# SAOUHSC_01399 Uncharacterized hydrolase SAOUHSC_01399, Staphylococcus aureus [Q2FYN6]

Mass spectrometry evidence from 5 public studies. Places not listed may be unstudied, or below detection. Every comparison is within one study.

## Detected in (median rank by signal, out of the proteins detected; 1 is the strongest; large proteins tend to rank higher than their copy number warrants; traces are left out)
- cultured cells | rank 880 of 1400 (3 studies, 540 to 1100)

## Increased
- Staphylococcus aureus NCTC8325 cultures in Mueller-Hinton broth; stationary phase vs exponential phase: 2.9x (n=4)
- Staphylococcus aureus NCTC 8325 cells grown in B medium; sorafenib-resistant isolate (1st) vs wild type: 1.7x (n=4)
- Staphylococcus aureus NCTC 8325 cells grown in B medium; sorafenib-resistant isolate (2nd) vs wild type: 2.1x (n=4)
- ciprofloxacin-resistant Staphylococcus aureus (strain NCTC 8325 background); A549 cell infection environment vs TSB medium: 4.5x (n=3)

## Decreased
- ciprofloxacin-resistant Staphylococcus aureus (strain NCTC 8325 background) vs ciprofloxacin-sensitive Staphylococcus aureus (strain NCTC 8325 background); ciprofloxacin-resistant vs ciprofloxacin-sensitive strain, both in TSB medium: 2.2x (n=3)
- Staphylococcus aureus USA300 JE2 strains grown in Mueller-Hinton broth; monensin-resistant mutant 1 vs susceptible parent strain: 1.5x (n=2)
- Staphylococcus aureus USA300 JE2 strains grown in Mueller-Hinton broth; monensin-resistant mutant 2 vs susceptible parent strain: 2.2x (n=2)
- Staphylococcus aureus USA300 JE2 strains grown in Mueller-Hinton broth; monensin-resistant mutant 3 vs susceptible parent strain: 1.9x (n=2)
- Staphylococcus aureus USA300 JE2 strains grown in Mueller-Hinton broth; monensin-resistant mutant 4 vs susceptible parent strain: 2.8x (n=2)